## Drosophila melanogaster ADP-ribosylation factor-like protein 6-interacting protein 1 (Arl6IP1) [Q9VES1]

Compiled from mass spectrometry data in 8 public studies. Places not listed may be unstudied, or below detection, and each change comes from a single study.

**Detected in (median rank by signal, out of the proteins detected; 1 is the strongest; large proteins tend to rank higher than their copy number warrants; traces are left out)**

head; #1400 of 4600 (4 studies, 680 to 2100)
testis; #1700 of 5700 (1 study)
prepupa; #4700 of 6900 (1 study)

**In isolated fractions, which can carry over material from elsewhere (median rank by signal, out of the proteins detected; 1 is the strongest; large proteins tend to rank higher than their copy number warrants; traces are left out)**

S2 cells, lipid droplets; #670 of 4100 (1 study)

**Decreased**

dissected guts of adult female Drosophila melanogaster; P. entomophila infection (16 h) vs uninfected: 4.4-fold (n=5)